elp3 – Elongator complex protein 3 in Schizosaccharomyces pombe

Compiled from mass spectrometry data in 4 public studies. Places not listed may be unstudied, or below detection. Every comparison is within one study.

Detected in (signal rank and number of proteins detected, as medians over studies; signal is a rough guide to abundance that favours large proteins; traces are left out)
cultured cells; rank 1200 of 2400 (3 studies, 1200 to 1500)

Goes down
Schizosaccharomyces pombe whole-cell lysates | phosphate-free medium for 8 h vs before starvation | 1.4-fold
Schizosaccharomyces pombe whole-cell lysates | phosphate-free medium for 12 h vs before starvation | 1.4-fold
Schizosaccharomyces pombe whole-cell lysates | phosphate-free medium for 24 h vs before starvation | 1.4-fold